## Drosophila melanogaster Ddc (Aromatic-L-amino-acid decarboxylase)

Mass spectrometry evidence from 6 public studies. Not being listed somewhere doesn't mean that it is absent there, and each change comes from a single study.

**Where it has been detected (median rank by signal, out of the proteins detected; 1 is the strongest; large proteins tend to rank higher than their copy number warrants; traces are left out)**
  prepupa | #830 of 6900 (1 study)
  head | #1200 of 5300 (3 studies, 1100 to 2600)
  whole body | #2200 of 4900 (2 studies, 1700 to 2800)
  testis | #3100 of 5700 (1 study)